== Cricetulus griseus I79_012300, Acyl-coenzyme A thioesterase 2, mitochondrial ==

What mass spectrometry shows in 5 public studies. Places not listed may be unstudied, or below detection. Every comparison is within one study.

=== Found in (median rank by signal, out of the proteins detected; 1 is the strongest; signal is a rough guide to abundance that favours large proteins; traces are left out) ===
- CHO-K1 cells | #650 of 3000 (3 studies, 470 to 1300)
- CHO-K1GS cells | #3100 of 4700 (1 study)

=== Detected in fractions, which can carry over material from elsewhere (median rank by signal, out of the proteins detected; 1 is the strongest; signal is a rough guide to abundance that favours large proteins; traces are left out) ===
- CHO cells, subcellular fractions pooled | #1300 of 4600 (1 study)

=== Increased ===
- stationary phase (168 h) vs exponential growth phase (96 h), in non-antibody-producing CHO-K1GS cells grown in shake-flask culture: 1.9-fold (n=4)